== DNA replication licensing factor Mcm5 (Mcm5), Drosophila melanogaster ==

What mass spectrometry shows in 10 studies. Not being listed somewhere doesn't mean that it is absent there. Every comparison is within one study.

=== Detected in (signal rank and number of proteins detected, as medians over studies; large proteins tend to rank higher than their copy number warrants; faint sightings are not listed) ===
* preblastoderm embryo extract | #200 of 2500 (1 study)
* S2R+ cells | #660 of 4200 (1 study)
* embryo | #430 of 1600 (1 study)
* S2 cells (Drosophila melanogaster with Cricket paralysis virus) | #600 of 1400 (1 study)
* S2 cells | #620 of 1400 (1 study)
* prepupa | #2200 of 6900 (1 study)
* whole body | #2100 of 3100 (1 study)

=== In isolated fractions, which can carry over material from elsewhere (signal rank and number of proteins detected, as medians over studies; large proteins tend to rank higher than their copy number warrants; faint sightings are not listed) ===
* ovarian somatic cells, chromatin | #75 of 690 (1 study)
* embryo, nucleus | #590 of 3600 (1 study)
* L2-4 cells, cytoplasm | #940 of 3300 (1 study)
* L2-4 cells, chromatin | #960 of 3400 (1 study)
* L2-4 cells, membranes | #1100 of 3900 (1 study)

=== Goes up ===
* dissected guts of adult male Drosophila melanogaster | P. entomophila infection (16 h) vs uninfected | 2.3-fold (n=5)
* dissected guts of adult female Drosophila melanogaster | P. entomophila infection (16 h) vs uninfected | 1.5-fold (n=5)